== Equus caballus LOC111767785 (NADH dehydrogenase [ubiquinone] 1 alpha subcomplex subunit 2) ==

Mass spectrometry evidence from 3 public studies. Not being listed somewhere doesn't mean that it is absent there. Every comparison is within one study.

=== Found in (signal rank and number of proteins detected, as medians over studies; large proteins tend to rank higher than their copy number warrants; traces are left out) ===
left ventricle | rank 540 of 2700 (1 study)
right atrium | rank 640 of 3000 (1 study)
left atrium | rank 660 of 3100 (1 study)
deep digital flexor tendon | rank 1100 of 3900 (1 study)
superficial digital flexor tendon | rank 1400 of 4600 (1 study)
common digital extensor tendon | rank 1300 of 3800 (1 study)
articular cartilage | rank 2000 of 3000 (1 study)